G1T7V5 (Dihydrolipoyl dehydrogenase) in Oryctolagus cuniculus

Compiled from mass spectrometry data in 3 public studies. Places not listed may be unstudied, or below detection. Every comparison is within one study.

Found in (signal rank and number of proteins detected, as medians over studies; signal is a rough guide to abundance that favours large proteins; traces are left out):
- heart left ventricle — no. 140 of 4300 (1 study)
- liver (Oryctolagus cuniculus with Rabbit haemorrhagic disease virus) — no. 540 of 1200 (1 study)
- liver — no. 630 of 1100 (1 study)

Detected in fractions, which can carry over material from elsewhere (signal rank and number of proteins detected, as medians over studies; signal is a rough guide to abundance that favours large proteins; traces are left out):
- brain, extracellular vesicles — no. 280 of 1600 (1 study)